## Equus caballus STBD1 – FAM47E-STBD1 readthrough

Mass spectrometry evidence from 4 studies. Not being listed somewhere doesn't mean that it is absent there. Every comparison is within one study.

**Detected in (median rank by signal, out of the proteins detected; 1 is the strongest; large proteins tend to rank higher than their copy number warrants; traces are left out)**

  right ventricle: rank 730 of 4600 (1 study)
  left atrium: rank 630 of 3100 (3 studies, 480 to 960)
  right atrium: rank 890 of 3900 (2 studies, 780 to 1000)
  left ventricle: rank 930 of 3600 (2 studies, 740 to 1100)
  myofibroblasts: rank 1400 of 3200 (1 study)